## CELE_D2045.9, Glycosyltransferase 25 family member in Caenorhabditis elegans [Q18989]

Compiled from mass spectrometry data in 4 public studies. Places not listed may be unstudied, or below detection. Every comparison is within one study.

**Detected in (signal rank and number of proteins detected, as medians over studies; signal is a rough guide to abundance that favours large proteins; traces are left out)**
• young adult  #3100 of 5400 (1 study)
• whole organism  #3200 of 5300 (1 study)

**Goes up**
• day 6 vs day 0, wild type — insoluble protein aggregates from Caenorhabditis elegans — 5.2x (n=3)
• adult day 12 vs adult day 2, both control RNAi — whole adult Caenorhabditis elegans worms fed E. coli HT115 — 1.8x (n=5)

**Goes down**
• cisplatin (300 ug/ml, 6 h) vs untreated — 1-day-old adult Caenorhabditis elegans wild-type worms — 1.4x (n=4)
• cisplatin (300 ug/ml, 6 h) vs untreated, in sek-1 mutants — 1-day-old adult Caenorhabditis elegans sek-1 mutant worms — 1.4x (n=4)